A0A287LTT9 – Tubulin beta chain in Hordeum vulgare

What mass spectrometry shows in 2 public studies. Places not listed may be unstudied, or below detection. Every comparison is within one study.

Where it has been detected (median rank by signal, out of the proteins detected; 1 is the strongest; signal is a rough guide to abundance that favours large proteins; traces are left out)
root tip	#200 of 3900 (1 study)
shoot	#420 of 1800 (1 study)

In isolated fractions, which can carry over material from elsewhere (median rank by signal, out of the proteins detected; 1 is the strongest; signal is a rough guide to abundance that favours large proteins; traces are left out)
root tip, chromosome-depleted fraction	#98 of 4200 (1 study)
root tip, chromosomes	#160 of 3400 (1 study)